Trypanosoma cruzi Tc00.1047053509207.50 (tRNA-binding domain-containing protein) [Q4DH63]

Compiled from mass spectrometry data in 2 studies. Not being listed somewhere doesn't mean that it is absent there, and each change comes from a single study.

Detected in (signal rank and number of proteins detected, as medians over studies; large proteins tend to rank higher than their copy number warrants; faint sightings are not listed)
amastigotes | #650 of 4700 (1 study)
trypomastigotes | #610 of 3400 (1 study)
epimastigotes | #1700 of 7500 (1 study)
cultured cells | #910 of 1900 (1 study)
cultured cells | #1100 of 1900 (1 study)